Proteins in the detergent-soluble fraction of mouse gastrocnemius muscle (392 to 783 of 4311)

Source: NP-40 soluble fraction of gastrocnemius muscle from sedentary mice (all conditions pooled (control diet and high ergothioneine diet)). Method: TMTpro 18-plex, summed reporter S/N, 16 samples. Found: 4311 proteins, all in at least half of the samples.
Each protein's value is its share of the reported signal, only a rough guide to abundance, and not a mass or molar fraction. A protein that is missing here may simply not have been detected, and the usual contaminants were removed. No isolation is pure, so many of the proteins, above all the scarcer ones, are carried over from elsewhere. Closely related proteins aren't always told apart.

Dhdh Trans-1,2-dihydrobenzene-1,2-diol dehydrogenase [Q9DBB8] — 0.051%
Rab2a Ras-related protein Rab-2A [P53994] — 0.051%
Abce1 ATP-binding cassette sub-family E member 1 [P61222] — 0.051%
Kpnb1 Importin subunit beta-1 [P70168] — 0.05%
Psma6 Proteasome subunit alpha type-6 [Q9QUM9] — 0.05%
Esyt1 Extended synaptotagmin-1 [Q3U7R1] — 0.05%
Rps3a Small ribosomal subunit protein eS1 [P97351] — 0.05%
Nek9 Serine/threonine-protein kinase Nek9 [Q8K1R7] — 0.05%
Idh1 Isocitrate dehydrogenase [NADP] cytoplasmic [O88844] — 0.05%
Sms Spermine synthase [P97355] — 0.05%
Dnm2 Dynamin-2 [P39054] — 0.05%
Thbs4 Thrombospondin-4 [Q9Z1T2] — 0.05%
Dpp3 Dipeptidyl peptidase 3 [Q99KK7] — 0.05%
Sec31a Protein transport protein Sec31A [Q3UPL0] — 0.05%
Spag9 C-Jun-amino-terminal kinase-interacting protein 4 [Q58A65] — 0.049%
Ndufa13 NADH dehydrogenase [ubiquinone] 1 alpha subcomplex subunit 13 [Q9ERS2] — 0.049%
Pbxip1 Pre-B-cell leukemia transcription factor-interacting protein 1 [Q3TVI8] — 0.049%
Pdlim3 PDZ and LIM domain protein 3 [A0A1B0GSX6] — 0.049%
Hsph1 Heat shock protein 105 kDa [Q61699] — 0.049%
Nedd4 E3 ubiquitin-protein ligase NEDD4 [P46935] — 0.049%
Rps3 Small ribosomal subunit protein uS3 [P62908] — 0.049%
Fbp2 Fructose-1,6-bisphosphatase isozyme 2 [P70695] — 0.049%
Copa Coatomer subunit alpha [Q8CIE6] — 0.048%
Lcmt1 Leucine carboxyl methyltransferase 1 [A2RTH5] — 0.048%
Snta1 Alpha-1-syntrophin [Q61234] — 0.048%
Gstm2 Glutathione S-transferase Mu 2 [P15626] — 0.048%
Pdlim5 PDZ and LIM domain protein 5 [Q8CI51] — 0.048%
Ezr Ezrin [P26040] — 0.048%
Hspe1 10 kDa heat shock protein, mitochondrial [Q64433] — 0.048%
Gstk1 Glutathione S-transferase kappa 1 [Q9DCM2] — 0.048%
Acot2 Acyl-coenzyme A thioesterase 2, mitochondrial [Q9QYR9] — 0.048%
Dctn1 Dynactin subunit 1 [O08788] — 0.048%
Abcc9 ATP-binding cassette sub-family C member 9 [P70170] — 0.048%
Tigar Fructose-2,6-bisphosphatase TIGAR [Q8BZA9] — 0.048%
Ide Insulin-degrading enzyme [F6RPJ9] — 0.048%
Cdh13 Cadherin-13 [Q9WTR5] — 0.048%
Mapt Microtubule-associated protein [A2A5Y6] — 0.047%
Eci2 Enoyl-CoA delta isomerase 2 [Q9WUR2] — 0.047%
Pitrm1 Presequence protease, mitochondrial [Q8K411] — 0.047%
Eea1 Early endosome antigen 1 [Q8BL66] — 0.047%
Psmd3 26S proteasome non-ATPase regulatory subunit 3 [P14685] — 0.047%
Ppp1r7 Protein phosphatase 1 regulatory subunit 7 [Q3UM45] — 0.047%
Naa15 N-alpha-acetyltransferase 15, NatA auxiliary subunit [Q80UM3] — 0.047%
Map2k2 Dual specificity mitogen-activated protein kinase kinase 2 [Q63932] — 0.047%
Dhrs7c Dehydrogenase/reductase SDR family member 7C [Q8CHS7] — 0.047%
Bcat2 Branched-chain-amino-acid aminotransferase, mitochondrial [O35855] — 0.047%
Mgst3 Glutathione S-transferase 3, mitochondrial [Q9CPU4] — 0.047%
Hectd1 E3 ubiquitin-protein ligase HECTD1 [Q69ZR2] — 0.047%
Hyou1 Hypoxia up-regulated protein 1 [Q9JKR6] — 0.047%
Arcn1 Coatomer subunit delta [Q5XJY5] — 0.047%
Pgp Glycerol-3-phosphate phosphatase [Q8CHP8] — 0.047%
Ncl Nucleolin [P09405] — 0.046%
Atp5me ATP synthase F(0) complex subunit e, mitochondrial [Q06185] — 0.046%
Esd S-formylglutathione hydrolase [Q9R0P3] — 0.046%
Spr Sepiapterin reductase [Q64105] — 0.046%
Ndufa5 NADH dehydrogenase [ubiquinone] 1 alpha subcomplex subunit 5 [Q9CPP6] — 0.046%
Rpn1 Dolichyl-diphosphooligosaccharide--protein glycosyltransferase subunit 1 [Q91YQ5] — 0.046%
Psmc4 26S proteasome regulatory subunit 6B [P54775] — 0.046%
Pabpc4 Polyadenylate-binding protein [Q6PHQ9] — 0.045%
Kars1 Lysine--tRNA ligase [Q99MN1] — 0.045%
Vps35 Vacuolar protein sorting-associated protein 35 [Q9EQH3] — 0.045%
Psmc6 26S proteasome regulatory subunit 10B [P62334] — 0.045%
Rps4x Small ribosomal subunit protein eS4 [P62702] — 0.045%
Ap2a1 AP-2 complex subunit alpha-1 [P17426] — 0.045%
Iqgap1 Ras GTPase-activating-like protein IQGAP1 [Q9JKF1] — 0.045%
Blmh Bleomycin hydrolase [Q8R016] — 0.045%
Prkaca cAMP-dependent protein kinase catalytic subunit alpha [P05132] — 0.045%
Eif3c Eukaryotic translation initiation factor 3 subunit C [Q8R1B4] — 0.044%
Tomm70 Mitochondrial import receptor subunit TOM70 [Q9CZW5] — 0.044%
Gpd1l Glycerol-3-phosphate dehydrogenase 1-like protein [Q3ULJ0] — 0.044%
Trdn Triadin [E9Q9K5] — 0.044%
Psma7 Proteasome subunit alpha type-7 [Q9Z2U0] — 0.044%
Ppia Peptidyl-prolyl cis-trans isomerase A [P17742] — 0.044%
Bzw1 eIF5-mimic protein 2 [Q9CQC6] — 0.044%
Prkcq Protein kinase C theta type [Q02111] — 0.044%
Rnh1 Ribonuclease inhibitor [Q91VI7] — 0.044%
Acsl6 Long-chain-fatty-acid--CoA ligase 6 [Q91WC3] — 0.044%
Eif4a3 Eukaryotic initiation factor 4A-III [Q91VC3] — 0.044%
Tpm3 Tropomyosin alpha-3 chain [P21107] — 0.044%
Actn4 Alpha-actinin-4 [P57780] — 0.044%
Hnrnpa2b1 Heterogeneous nuclear ribonucleoproteins A2/B1 [O88569] — 0.044%
Pgam1 Phosphoglycerate mutase 1 [Q9DBJ1] — 0.044%
Vapa Vesicle-associated membrane protein-associated protein A [Q9WV55] — 0.044%
Qars1 Glutamine--tRNA ligase [Q8BML9] — 0.044%
Plaa Phospholipase A-2-activating protein [P27612] — 0.044%
Cul2 Cullin-2 [Q9D4H8] — 0.044%
Pcmt1 Protein-L-isoaspartate(D-aspartate) O-methyltransferase [P23506] — 0.044%
Smtnl2 Smoothelin-like protein 2 [Q8CI12] — 0.044%
Uqcrq Cytochrome b-c1 complex subunit 8 [Q9CQ69] — 0.043%
Klhl41 Kelch-like protein 41 [A2AUC9] — 0.043%
Lrp1 Prolow-density lipoprotein receptor-related protein 1 [Q91ZX7] — 0.043%
Cul1 Cullin-1 [Q9WTX6] — 0.043%
Smyd1 Histone-lysine N-methyltransferase Smyd1 [P97443] — 0.043%
Msn Moesin [P26041] — 0.043%
Mmut Methylmalonyl-CoA mutase, mitochondrial [P16332] — 0.043%
Gphn Gephyrin [Q8BUV3] — 0.043%
Cct7 T-complex protein 1 subunit eta [P80313] — 0.043%
Eml1 Echinoderm microtubule-associated protein-like 1 [Q05BC3] — 0.042%
Serpina3k Serine protease inhibitor A3K [A0A0R4J0I1] — 0.042%
Adh1 Alcohol dehydrogenase 1 [P00329] — 0.042%
Ptges2 Prostaglandin E synthase 2 [Q8BWM0] — 0.042%
H6pd GDH/6PGL endoplasmic bifunctional protein [Q8CFX1] — 0.042%
Tpm1 Tropomyosin alpha-1 chain [P58771] — 0.042%
Cluh Clustered mitochondria protein homolog [Q5SW19] — 0.042%
Tpt1 Translationally-controlled tumor protein [P63028] — 0.042%
Ube2n Ubiquitin-conjugating enzyme E2 N [P61089] — 0.042%
Cndp2 Cytosolic non-specific dipeptidase [Q9D1A2] — 0.042%
Actn3 Alpha-actinin-3 [O88990] — 0.042%
Cops2 COP9 signalosome complex subunit 2 [P61202] — 0.042%
Bzw2 eIF5-mimic protein 1 [Q91VK1] — 0.042%
Sgcb Beta-sarcoglycan [P82349] — 0.042%
Gpt2 Alanine aminotransferase 2 [Q8BGT5] — 0.042%
Psmd6 26S proteasome non-ATPase regulatory subunit 6 [Q99JI4] — 0.042%
Rab10 Ras-related protein Rab-10 [P61027] — 0.042%
Atp2b1 Plasma membrane calcium-transporting ATPase 1 [G5E829] — 0.042%
Nrdc Nardilysin [Q8BHG1] — 0.042%
Nit2 Omega-amidase NIT2 [Q9JHW2] — 0.042%
Ppp2r5a Serine/threonine-protein phosphatase 2A 56 kDa regulatory subunit alpha isoform [Q6PD03] — 0.041%
Cyc1 Cytochrome c1, heme protein, mitochondrial [Q9D0M3] — 0.041%
Lamc1 Laminin subunit gamma-1 [F8VQJ3] — 0.041%
Ap2b1 AP-2 complex subunit beta [Q9DBG3] — 0.041%
Sdr39u1 Epimerase family protein SDR39U1 [Q5M8N4] — 0.041%
Inppl1 Phosphatidylinositol 3,4,5-trisphosphate 5-phosphatase 2 [Q6P549] — 0.041%
Glod4 Glyoxalase domain-containing protein 4 [Q9CPV4] — 0.041%
Clybl Citramalyl-CoA lyase, mitochondrial [Q8R4N0] — 0.041%
Ipo7 Importin-7 [Q9EPL8] — 0.041%
Cct6a T-complex protein 1 subunit zeta [P80317] — 0.04%
Rack1 Small ribosomal subunit protein RACK1 [P68040] — 0.04%
Hnrnpk Heterogeneous nuclear ribonucleoprotein K [B2M1R6] — 0.04%
Scrn3 Secernin-3 [Q3TMH2] — 0.04%
Utrn Utrophin [E9Q6R7] — 0.04%
Cd36 Platelet glycoprotein 4 [Q08857] — 0.04%
Prkar2a Protein kinase, cAMP dependent regulatory, type II alpha [Q8K1M3] — 0.04%
Ddx19a ATP-dependent RNA helicase DDX19A [Q61655] — 0.04%
Cavin4 Caveolae-associated protein 4 [A2AMM0] — 0.04%
Ndufa6 NADH dehydrogenase [ubiquinone] 1 alpha subcomplex subunit 6 [Q9CQZ5] — 0.04%
Prkab2 5'-AMP-activated protein kinase subunit beta-2 [Q6PAM0] — 0.04%
Rpl23a Large ribosomal subunit protein uL23 [P62751] — 0.04%
Ddx3x ATP-dependent RNA helicase DDX3X [Q62167] — 0.04%
Prune1 Exopolyphosphatase PRUNE1 [Q8BIW1] — 0.04%
Pdp1 [Pyruvate dehydrogenase [acetyl-transferring]]-phosphatase 1, mitochondrial [Q3UV70] — 0.04%
Eif2s1 Eukaryotic translation initiation factor 2 subunit 1 [Q6ZWX6] — 0.04%
Selenbp1 Methanethiol oxidase [P17563] — 0.04%
Nt5dc3 5'-nucleotidase domain-containing protein 3 [Q3UHB1] — 0.039%
Vbp1 Prefoldin subunit 3 [P61759] — 0.039%
L2hgdh L-2-hydroxyglutarate dehydrogenase, mitochondrial [Q91YP0] — 0.039%
Pals2 Protein PALS2 [Q9JLB0] — 0.039%
Carnmt1 Carnosine N-methyltransferase [Q80UY1] — 0.039%
Rpsa Small ribosomal subunit protein uS2 [P14206] — 0.039%
Pdia4 Protein disulfide-isomerase A4 [P08003] — 0.039%
Des Desmin [P31001] — 0.039%
Eif3l Eukaryotic translation initiation factor 3 subunit L [Q8QZY1] — 0.039%
Ankrd2 Ankyrin repeat domain-containing protein 2 [Q9WV06] — 0.039%
Kng1 Kininogen-1 [O08677] — 0.039%
Tuba4a Tubulin alpha-4A chain [P68368] — 0.039%
Psmb5 Proteasome subunit beta type-5 [O55234] — 0.039%
Cyb5r1 NADH-cytochrome b5 reductase 1 [Q9DB73] — 0.039%
Prkaa2 5'-AMP-activated protein kinase catalytic subunit alpha-2 [Q8BRK8] — 0.039%
Dync1li1 Cytoplasmic dynein 1 light intermediate chain 1 [Q8R1Q8] — 0.039%
Prkar1a cAMP-dependent protein kinase type I-alpha regulatory subunit [Q9DBC7] — 0.039%
Prps1 Ribose-phosphate pyrophosphokinase 1 [Q9D7G0] — 0.039%
Pafah1b1 Platelet-activating factor acetylhydrolase IB subunit beta [P63005] — 0.039%
Cops4 COP9 signalosome complex subunit 4 [O88544] — 0.039%
Samhd1 Deoxynucleoside triphosphate triphosphohydrolase SAMHD1 [Q60710] — 0.038%
Cops5 COP9 signalosome complex subunit 5 [O35864] — 0.038%
Dcn Decorin [P28654] — 0.038%
Acly ATP-citrate synthase [Q91V92] — 0.038%
Ptpn11 Tyrosine-protein phosphatase non-receptor type 11 [P35235] — 0.038%
Ppid Peptidyl-prolyl cis-trans isomerase D [Q9CR16] — 0.038%
Rps13 Small ribosomal subunit protein uS15 [P62301] — 0.038%
Epb41l2 Band 4.1-like protein 2 [O70318] — 0.038%
Ctsd Cathepsin D [P18242] — 0.038%
Apmap Adipocyte plasma membrane-associated protein [Q9D7N9] — 0.038%
Wdr1 WD repeat-containing protein 1 [O88342] — 0.038%
Gpt Alanine aminotransferase 1 [Q8QZR5] — 0.038%
Ppp1r12b Protein phosphatase 1 regulatory subunit 12B [Q8BG95] — 0.038%
Cox6b1 Cytochrome c oxidase subunit 6B1 [P56391] — 0.038%
Ak3 GTP:AMP phosphotransferase AK3, mitochondrial [Q9WTP7] — 0.038%
Mpz Myelin protein P0 [A0A5F8MPM4] — 0.038%
Txlnb Beta-taxilin [Q8VBT1] — 0.038%
Psma3 Proteasome subunit alpha type-3 [O70435] — 0.038%
Ppib Peptidyl-prolyl cis-trans isomerase B [P24369] — 0.038%
Tecr Very-long-chain enoyl-CoA reductase [Q9CY27] — 0.038%
Hspb1 Heat shock protein beta-1 [P14602] — 0.038%
Rab18 Ras-related protein Rab-18 [P35293] — 0.038%
Ddx39b Spliceosome RNA helicase Ddx39b [Q9Z1N5] — 0.038%
Stat5a Signal transducer and activator of transcription 5A [P42230] — 0.038%
Hnrnpu Heterogeneous nuclear ribonucleoprotein U [Q8VEK3] — 0.037%
Grhpr Glyoxylate reductase/hydroxypyruvate reductase [Q91Z53] — 0.037%
Pgm5 Phosphoglucomutase-like protein 5 [Q8BZF8] — 0.037%
Rabggta Geranylgeranyl transferase type-2 subunit alpha [Q9JHK4] — 0.037%
Mpi Mannose-6-phosphate isomerase [Q924M7] — 0.037%
Pmpca Mitochondrial-processing peptidase subunit alpha [Q9DC61] — 0.037%
Aamdc Mth938 domain-containing protein [Q8R0P4] — 0.037%
Nars1 Asparagine--tRNA ligase, cytoplasmic [Q8BP47] — 0.037%
Mpc2 Mitochondrial pyruvate carrier 2 [Q9D023] — 0.037%
Rpl4 Large ribosomal subunit protein uL4 [Q9D8E6] — 0.037%
Tkt Transketolase [P40142] — 0.037%
Erap1 Endoplasmic reticulum aminopeptidase 1 [Q9EQH2] — 0.037%
Nefm Neurofilament medium polypeptide [P08553] — 0.037%
Gsta4 Glutathione S-transferase A4 [P24472] — 0.037%
Jph2 Junctophilin-2 [Q9ET78] — 0.037%
Lamb1 Laminin subunit beta-1 [P02469] — 0.037%
Mapk12 Mitogen-activated protein kinase 12 [O08911] — 0.037%
Afg3l2 Mitochondrial inner membrane m-AAA protease component AFG3L2 [Q8JZQ2] — 0.037%
Rab12 Ras-related protein Rab-12 [P35283] — 0.037%
Prxl2b Prostamide/prostaglandin F synthase [Q9DB60] — 0.037%
Cast Calpastatin [P51125] — 0.037%
Xpnpep1 Xaa-Pro aminopeptidase 1 [Q3UE92] — 0.036%
Slc27a1 Long-chain fatty acid transport protein 1 [Q60714] — 0.036%
Armt1 Damage-control phosphatase ARMT1 [A6H630] — 0.036%
Eif2s2 Eukaryotic translation initiation factor 2 subunit 2 [Q99L45] — 0.036%
Bcap31 B-cell receptor-associated protein 31 [Q61335] — 0.036%
Hnrnpa3 Heterogeneous nuclear ribonucleoprotein A3 [Q8BG05] — 0.036%
Rab7a Ras-related protein Rab-7a [P51150] — 0.036%
Tfrc Transferrin receptor protein 1 [Q62351] — 0.036%
Copb2 Coatomer subunit beta' [O55029] — 0.036%
Upf1 Regulator of nonsense transcripts 1 [Q9EPU0] — 0.036%
Tars1 Threonine--tRNA ligase 1, cytoplasmic [Q9D0R2] — 0.036%
Gnas Guanine nucleotide-binding protein G(s) subunit alpha isoforms XLas [Q6R0H7] — 0.036%
Syne1 Nesprin-1 [Q6ZWR6] — 0.036%
Itsn1 Intersectin-1 [Q9Z0R4] — 0.036%
Cp Ceruloplasmin [Q61147] — 0.035%
Ap1b1 AP-1 complex subunit beta-1 [O35643] — 0.035%
Apeh Acylamino-acid-releasing enzyme [Q8R146] — 0.035%
Ddx1 ATP-dependent RNA helicase DDX1 [Q91VR5] — 0.035%
Acyp2 Acylphosphatase-2 [P56375] — 0.035%
Rmdn1 Regulator of microtubule dynamics protein 1 [Q9DCV4] — 0.035%
Stbd1 Starch-binding domain-containing protein 1 [Q8C7E7] — 0.035%
Anxa3 Annexin A3 [O35639] — 0.035%
Ddx5 Probable ATP-dependent RNA helicase DDX5 [Q61656] — 0.035%
Rps9 Small ribosomal subunit protein uS4 [Q6ZWN5] — 0.035%
Tmem38a Trimeric intracellular cation channel type A [Q3TMP8] — 0.035%
Oxsr1 Serine/threonine-protein kinase OSR1 [Q6P9R2] — 0.035%
Tuba8 Tubulin alpha-8 chain [Q9JJZ2] — 0.035%
Bphl Serine hydrolase BPHL [Q8R164] — 0.035%
Arhgdia Rho GDP-dissociation inhibitor 1 [Q99PT1] — 0.034%
Mapre3 Microtubule-associated protein RP/EB family member 3 [Q6PER3] — 0.034%
Xpo7 Exportin-7 [Q9EPK7] — 0.034%
Prx Periaxin [A0A5F8MQ58] — 0.034%
Scp2 Sterol carrier protein 2 [P32020] — 0.034%
Map2k4 Dual specificity mitogen-activated protein kinase kinase 4 [P47809] — 0.034%
Mccc2 Methylcrotonoyl-CoA carboxylase beta chain, mitochondrial [Q3ULD5] — 0.034%
Rpl7 Large ribosomal subunit protein uL30 [P14148] — 0.034%
Fhl3 Four and a half LIM domains protein 3 [Q9R059] — 0.034%
Oat Ornithine aminotransferase, mitochondrial [P29758] — 0.034%
Nsfl1c NSFL1 cofactor p47 [Q9CZ44] — 0.034%
Ubr1 E3 ubiquitin-protein ligase UBR1 [O70481] — 0.034%
Mccc1 Methylcrotonoyl-CoA carboxylase subunit alpha, mitochondrial [Q99MR8] — 0.034%
Art3 Ecto-ADP-ribosyltransferase 3 [Q8R2G4] — 0.034%
Mylk Myosin light chain kinase, smooth muscle [Q6PDN3] — 0.034%
Fkbp4 Peptidyl-prolyl cis-trans isomerase FKBP4 [P30416] — 0.034%
Pccb Propionyl-CoA carboxylase beta chain, mitochondrial [Q99MN9] — 0.034%
Copb1 Coatomer subunit beta [Q9JIF7] — 0.034%
Nid1 Nidogen-1 [P10493] — 0.034%
Get3 ATPase GET3 [O54984] — 0.034%
Herc4 Probable E3 ubiquitin-protein ligase HERC4 [Q6PAV2] — 0.034%
Fkbp3 Peptidyl-prolyl cis-trans isomerase FKBP3 [Q62446] — 0.034%
Ppme1 Protein phosphatase methylesterase 1 [Q8BVQ5] — 0.034%
Hook3 Protein Hook homolog 3 [Q8BUK6] — 0.034%
Rnpep Aminopeptidase B [Q8VCT3] — 0.034%
Ptgr2 Prostaglandin reductase 2 [Q8VDQ1] — 0.034%
Apoa1 Apolipoprotein A-I [Q00623] — 0.034%
Nomo1 BOS complex subunit NOMO1 [Q6GQT9] — 0.034%
Cavin2 Caveolae-associated protein 2 [Q63918] — 0.034%
Sacm1l Phosphatidylinositol-3-phosphatase SAC1 [Q9EP69] — 0.034%
St13 Hsc70-interacting protein [Q99L47] — 0.034%
Akr1b10 Aldo-keto reductase family 1, member B10 (aldose reductase) [G5E895] — 0.034%
Smtnl1 Smoothelin-like protein 1 [Q99LM3] — 0.033%
Vapb Vesicle-associated membrane protein-associated protein B [Q9QY76] — 0.033%
Dbi Acyl-CoA-binding protein [P31786] — 0.033%
Wars1 Tryptophan--tRNA ligase, cytoplasmic [P32921] — 0.033%
Dnajc11 DnaJ homolog subfamily C member 11 [Q5U458] — 0.033%
Rps19 Small ribosomal subunit protein eS19 [Q9CZX8] — 0.033%
Arpc5l Actin-related protein 2/3 complex subunit 5-like protein [Q9D898] — 0.033%
Psmd14 26S proteasome non-ATPase regulatory subunit 14 [O35593] — 0.033%
Ufd1 Ubiquitin recognition factor in ER-associated degradation protein 1 [P70362] — 0.033%
Hsd17b10 17beta-hydroxysteroid dehydrogenase type 10/short chain L-3-hydroxyacyl-CoA dehydrogenase [Q99N15] — 0.033%
Hspa1b Heat shock 70 kDa protein 1B [P17879] — 0.033%
Anxa7 Annexin A7 [Q07076] — 0.033%
Mtarc2 Mitochondrial amidoxime reducing component 2 [Q922Q1] — 0.033%
Klhl31 Kelch-like protein 31 [G3X9D8] — 0.033%
Impa1 Inositol-1-monophosphatase [Q924B0] — 0.033%
Hdlbp Vigilin [Q8VDJ3] — 0.033%
Vwa5a von Willebrand factor A domain-containing protein 5A [Q99KC8] — 0.033%
Lmna Prelamin-A/C [P48678] — 0.033%
Dnaja4 DnaJ homolog subfamily A member 4 [Q9JMC3] — 0.033%
Sae1 SUMO-activating enzyme subunit 1 [Q9R1T2] — 0.033%
Serbp1 SERPINE1 mRNA-binding protein 1 [Q9CY58] — 0.033%
Hdgf Hepatoma-derived growth factor [P51859] — 0.033%
Acadsb Short/branched chain specific acyl-CoA dehydrogenase, mitochondrial [Q9DBL1] — 0.032%
Ndufs5 NADH dehydrogenase [ubiquinone] iron-sulfur protein 5 [Q99LY9] — 0.032%
Chchd3 MICOS complex subunit Mic19 [Q9CRB9] — 0.032%
Pgd 6-phosphogluconate dehydrogenase, decarboxylating [Q9DCD0] — 0.032%
Ppp5c Serine/threonine-protein phosphatase 5 [Q60676] — 0.032%
Cisd1 CDGSH iron-sulfur domain-containing protein 1 [Q91WS0] — 0.032%
Psme4 Proteasome activator complex subunit 4 [Q5SSW2] — 0.032%
Lgals1 Galectin-1 [P16045] — 0.032%
Atp5mf ATP synthase F(0) complex subunit f, mitochondrial [P56135] — 0.032%
Mat2a S-adenosylmethionine synthase isoform type-2 [Q3THS6] — 0.032%
Dag1 Dystroglycan 1 [Q62165] — 0.032%
Ndufc2 NADH dehydrogenase [ubiquinone] 1 subunit C2 [Q9CQ54] — 0.032%
Fbxo40 F-box only protein 40 [P62932] — 0.032%
Coq7 NADPH-dependent 3-demethoxyubiquinone 3-hydroxylase, mitochondrial [P97478] — 0.032%
Jsrp1 Junctional sarcoplasmic reticulum protein 1 [Q3MI48] — 0.032%
Plcl1 Inactive phospholipase C-like protein 1 [Q3USB7] — 0.032%
Ykt6 Synaptobrevin homolog YKT6 [Q9CQW1] — 0.032%
Ago2 Protein argonaute-2 [Q8CJG0] — 0.032%
Serpina3m Serine protease inhibitor A3M [Q03734] — 0.032%
Osbp Oxysterol-binding protein 1 [Q3B7Z2] — 0.032%
Gpcpd1 Glycerophosphocholine phosphodiesterase GPCPD1 [Q8C0L9] — 0.032%
Dglucy D-glutamate cyclase, mitochondrial [Q8BH86] — 0.032%
Pacsin3 Protein kinase C and casein kinase II substrate protein 3 [Q99JB8] — 0.032%
Adk Adenosine kinase [P55264] — 0.032%
Gpx3 Glutathione peroxidase 3 [P46412] — 0.032%
Coq6 Ubiquinone biosynthesis monooxygenase COQ6, mitochondrial [Q8R1S0] — 0.032%
Txnl1 Thioredoxin-like protein 1 [Q8CDN6] — 0.032%
Eif4g2 Eukaryotic translation initiation factor 4 gamma 2 [G3XA17] — 0.032%
Anxa1 Annexin A1 [P10107] — 0.032%
Ank3 Ankyrin-3 [G5E8K5] — 0.032%
Comt Catechol O-methyltransferase [O88587] — 0.031%
Glo1 Lactoylglutathione lyase [Q9CPU0] — 0.031%
Ephx1 Epoxide hydrolase 1 [Q9D379] — 0.031%
Mapk14 Mitogen-activated protein kinase 14 [P47811] — 0.031%
Apool MICOS complex subunit Mic27 [Q78IK4] — 0.031%
Perm1 PGC-1 and ERR-induced regulator in muscle protein 1 [Q149B8] — 0.031%
Otub1 Ubiquitin thioesterase OTUB1 [Q7TQI3] — 0.031%
Ahsa1 Activator of 90 kDa heat shock protein ATPase homolog 1 [Q8BK64] — 0.031%
Gmps GMP synthase [glutamine-hydrolyzing] [Q3THK7] — 0.031%
Sar1b Small COPII coat GTPase SAR1B [Q9CQC9] — 0.031%
Rock2 Rho-associated protein kinase 2 [A0A1Y7VMN0] — 0.031%
Blvra Biliverdin reductase A [Q9CY64] — 0.031%
Hspg2 Basement membrane-specific heparan sulfate proteoglycan core protein [Q05793] — 0.031%
Serpina1e Alpha-1-antitrypsin 1-5 [Q00898] — 0.031%
Hdhd2 Haloacid dehalogenase-like hydrolase domain-containing protein 2 [Q3UGR5] — 0.031%
Napa Alpha-soluble NSF attachment protein [Q9DB05] — 0.031%
Dnaja2 DnaJ homolog subfamily A member 2 [Q9QYJ0] — 0.031%
Myl1 Myosin light chain 1/3, skeletal muscle isoform [P05977] — 0.031%
Kif1b Kinesin-like protein KIF1B [Q60575] — 0.031%
Ndufb5 NADH dehydrogenase [ubiquinone] 1 beta subcomplex subunit 5, mitochondrial [Q9CQH3] — 0.031%
Ndufb9 NADH dehydrogenase [ubiquinone] 1 beta subcomplex subunit 9 [Q9CQJ8] — 0.031%
Eepd1 Endonuclease/exonuclease/phosphatase family domain-containing protein 1 [Q3TGW2] — 0.031%
Impdh2 Inosine-5'-monophosphate dehydrogenase 2 [P24547] — 0.03%
Plcd4 1-phosphatidylinositol 4,5-bisphosphate phosphodiesterase delta-4 [Q8K3R3] — 0.03%
Napg Gamma-soluble NSF attachment protein [Q9CWZ7] — 0.03%
Ace Angiotensin-converting enzyme [P09470] — 0.03%
Synm Synemin [Q70IV5] — 0.03%
Pon3 Serum paraoxonase/lactonase 3 [Q62087] — 0.03%
Mpst 3-mercaptopyruvate sulfurtransferase [Q99J99] — 0.03%
Fermt2 Fermitin family homolog 2 [Q8CIB5] — 0.03%
Chordc1 Cysteine and histidine-rich domain-containing protein 1 [Q9D1P4] — 0.03%
Nefl Neurofilament light polypeptide [P08551] — 0.03%
Cpt1a Carnitine O-palmitoyltransferase 1, liver isoform [P97742] — 0.03%
Alpk3 Alpha-protein kinase 3 [Q924C5] — 0.03%
Psmb3 Proteasome subunit beta type-3 [Q9R1P1] — 0.03%
Hsdl2 Hydroxysteroid dehydrogenase-like protein 2 [Q2TPA8] — 0.03%
Wfs1 Wolframin [P56695] — 0.03%
Crot Peroxisomal carnitine O-octanoyltransferase [Q9DC50] — 0.03%
Amd1 S-adenosylmethionine decarboxylase proenzyme 1 [P0DMN7] — 0.03%
Eef1d Elongation factor 1-delta [A0A0R4J1E2] — 0.03%
Smox Spermine oxidase [Q99K82] — 0.03%
Ndufs8 NADH dehydrogenase [ubiquinone] iron-sulfur protein 8, mitochondrial [Q8K3J1] — 0.03%
Pfn1 Profilin-1 [P62962] — 0.03%
Cyp27a1 Sterol 26-hydroxylase, mitochondrial [Q9DBG1] — 0.03%
Gspt1 Eukaryotic peptide chain release factor GTP-binding subunit ERF3A [Q8R050] — 0.03%
Lrrc47 Leucine-rich repeat-containing protein 47 [Q505F5] — 0.03%
Elavl1 ELAV-like protein 1 [P70372] — 0.03%
Ndufa8 NADH dehydrogenase [ubiquinone] 1 alpha subcomplex subunit 8 [Q9DCJ5] — 0.03%
Ppp3cb Serine/threonine-protein phosphatase 2B catalytic subunit beta isoform [P48453] — 0.03%
Niban1 Protein Niban 1 [Q3UW53] — 0.029%
Arf2 ADP-ribosylation factor 2 [Q8BSL7] — 0.029%
Ckb Creatine kinase B-type [Q04447] — 0.029%
Cat Catalase [P24270] — 0.029%
Pmm2 Phosphomannomutase 2 [Q9Z2M7] — 0.029%
Ndufs7 NADH dehydrogenase [ubiquinone] iron-sulfur protein 7, mitochondrial [Q9DC70] — 0.029%
Mia3 Transport and Golgi organization protein 1 homolog [Q8BI84] — 0.029%
Tst Thiosulfate sulfurtransferase [P52196] — 0.029%
Cbr2 Carbonyl reductase [NADPH] 2 [P08074] — 0.029%
Mrc1 Macrophage mannose receptor 1 [Q61830] — 0.029%
Slc4a1 Band 3 anion transport protein [P04919] — 0.029%
Arl8b ADP-ribosylation factor-like protein 8B [Q9CQW2] — 0.029%
Trim54 Tripartite motif-containing protein 54 [Q9ERP3] — 0.029%
Rps12 40S ribosomal protein S12 [A0A1W2P7A1] — 0.029%
Eif3j2 Eukaryotic translation initiation factor 3 subunit J-B [Q66JS6] — 0.029%
Ehd1 EH domain-containing protein 1 [Q9WVK4] — 0.029%
Nploc4 Nuclear protein localization protein 4 homolog [P60670] — 0.029%
Hnrnpm Heterogeneous nuclear ribonucleoprotein M [Q9D0E1] — 0.029%
Itgb1 Integrin beta-1 [P09055] — 0.029%
Asrgl1 Isoaspartyl peptidase/L-asparaginase [Q8C0M9] — 0.029%
Rps11 Small ribosomal subunit protein uS17 [P62281] — 0.029%
Mff Mitochondrial fission factor [Q6PCP5] — 0.029%
Snx2 Sorting nexin-2 [Q9CWK8] — 0.029%